## Ptms (Parathymosin), Rattus norvegicus

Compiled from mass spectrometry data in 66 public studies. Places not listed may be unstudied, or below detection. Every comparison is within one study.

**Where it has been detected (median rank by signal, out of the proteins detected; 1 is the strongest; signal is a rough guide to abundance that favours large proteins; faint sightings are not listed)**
* spleen; no. 74 of 2600 (1 study)
* lung; no. 180 of 5100 (3 studies, 62 to 610)
* cerebellum molecular layer; no. 220 of 5100 (1 study)
* primary hepatocytes; no. 190 of 2200 (1 study)
* glomerulus; no. 320 of 6200 (1 study)
* kidney; no. 250 of 2900 (5 studies, 110 to 540)
* cerebellar white matter; no. 330 of 4900 (1 study)
* kidney tubules; no. 370 of 5900 (1 study)
* PC12 cells; no. 270 of 2900 (2 studies, 64 to 480)
* retina; no. 150 of 520 (2 studies, 95 to 200)
* submandibular gland; no. 460 of 4700 (1 study)
* INS-1 cells; no. 580 of 5000 (1 study)
* liver; no. 460 of 2800 (9 studies, middle half 280 to 530)
* skeletal muscle; no. 440 of 2600 (2 studies, 350 to 540)
* INS-1 832/13 cells; no. 540 of 3200 (1 study)
* cerebral cortex; no. 620 of 3900 (1 study)
* bone marrow mesenchymal stromal cells; no. 980 of 7300 (1 study)
* spinal cord; no. 870 of 5500 (4 studies, 850 to 1600)
* bronchoalveolar lavage fluid; no. 260 of 470 (1 study)
* cultured neuronal cells; no. 970 of 6300 (1 study)
* hippocampus; no. 970 of 5600 (5 studies, 300 to 1900)
* brain; no. 700 of 2800 (5 studies, 230 to 2400)
* testis; no. 760 of 3000 (4 studies, 430 to 1100)
* cardiomyocytes; no. 950 of 4200 (2 studies, 640 to 1300)
* heart; no. 720 of 2100 (7 studies, 220 to 1600)
* muscle; no. 640 of 1400 (1 study)
* cardiac fibroblasts; no. 900 of 2800 (1 study)
* astrocytes; no. 1000 of 3700 (1 study)
* heart primordium; no. 1500 of 7200 (1 study)
* Sertoli cells; no. 1200 of 4400 (1 study)
* cortical neurons; no. 1300 of 4700 (1 study)
* primitive heart tube; no. 1600 of 7100 (1 study)
* heart ventricle; no. 1000 of 2100 (1 study)
* oligodendrocyte precursor cells; no. 1400 of 3400 (1 study)
* neocortex; no. 1400 of 3300 (1 study)
* visual cortex; no. 1100 of 1900 (1 study)
* RCS cells; no. 1500 of 3400 (1 study)
* spermatids; no. 1800 of 4200 (1 study)
* INS-1E cells; no. 2700 of 6300 (2 studies, 1300 to 4200)
* NR8383 cells; no. 2700 of 6000 (1 study)
* atrial cardiomyocytes; no. 2300 of 4400 (1 study)
* spermatocytes; no. 2300 of 4300 (1 study)
* right ventricle; no. 2600 of 5300 (1 study)
* right atrium; no. 2800 of 5700 (1 study)
* heart left ventricle; no. 2200 of 3400 (1 study)
* trigeminal ganglion; no. 3000 of 4800 (1 study)
* frontal cortex; no. 3800 of 6700 (1 study)
* neurointermediate lobe of pituitary; no. 4500 of 7400 (2 studies, 3900 to 5100)

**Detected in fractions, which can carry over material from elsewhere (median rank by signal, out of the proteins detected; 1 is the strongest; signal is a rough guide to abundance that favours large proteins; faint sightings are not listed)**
* precision-cut lung slices, culture medium; no. 10 of 220 (1 study)
* primary hepatocytes, culture medium; no. 150 of 720 (1 study)
* INS-1E cells, cytoplasm; no. 960 of 6800 (1 study)
* liver, microsomes; no. 1400 of 5400 (1 study)

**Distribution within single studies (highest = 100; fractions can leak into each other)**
* liver 100, lung 49, kidney 45, spleen 39, down to testis 7
* kidney 100, lung 96, skeletal muscle 29, testis 13
* fractions of INS-1E cells: cytoplasm 100, whole 12, nucleus 3, membranes 3

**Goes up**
* rat RCS chondrosarcoma cells; Torin1 vs untreated, wild type: 1.9× (n=4)

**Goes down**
* colonic epithelial cells isolated from male Wistar Munich rats; bile acid diet (1% w/w, 10 days) vs control diet: 1.6× (n=5)

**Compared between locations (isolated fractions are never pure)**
* Rattus norvegicus; cardiac fibroblasts vs cardiomyocytes: 1.8× higher (n=3)
* femoral bone tissue of rats; defect callus with scaffold vs contralateral bone, diabetic rats, 21 days: 2.8× higher (n=4)
* Rattus norvegicus INS-1E cells; cytoplasm vs total lysate: 4.9× higher (n=3)
* Rattus norvegicus INS-1E cells; membrane fraction vs total lysate: 4.1× lower (n=3)
* Rattus norvegicus INS-1E cells; nucleus vs total lysate: 4.5× lower (n=3)
* Rattus norvegicus; liver vs brain: 4× higher (n=8, technical repeats)
* Rattus norvegicus; skeletal muscle vs liver, both fresh frozen: 4.3× lower (n=4)
* Rattus norvegicus; skeletal muscle vs heart: 2.1× lower (n=8, technical repeats)
* Rattus norvegicus; leg muscle vs kidney: 2.9× lower (n=4)
* Rattus norvegicus; testis vs liver, both fresh frozen: 6.4× lower (n=4)
* Rattus norvegicus; testis vs kidney: 7.2× lower (n=4)

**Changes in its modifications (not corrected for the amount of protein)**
* S2 phosphorylation (P04550): differentiated rat L6 myotubes; hyperosmotic stress vs untreated: 1.9× higher (n=3)
* S5 phosphorylation (P04550): differentiated rat L6 myotubes; hyperosmotic stress vs untreated: 2.1× higher (n=3)